Title: FBXO22, F-box protein 22 in Bos taurus

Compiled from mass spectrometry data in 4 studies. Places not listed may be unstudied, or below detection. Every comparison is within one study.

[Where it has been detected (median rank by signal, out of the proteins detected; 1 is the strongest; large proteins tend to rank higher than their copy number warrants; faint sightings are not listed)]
  submandibular gland | rank 1400 of 3100 (1 study)
  kidney | rank 2800 of 5200 (1 study)
  anterior pituitary | rank 2500 of 3800 (1 study)
  granulosa cells | rank 2600 of 4100 (1 study)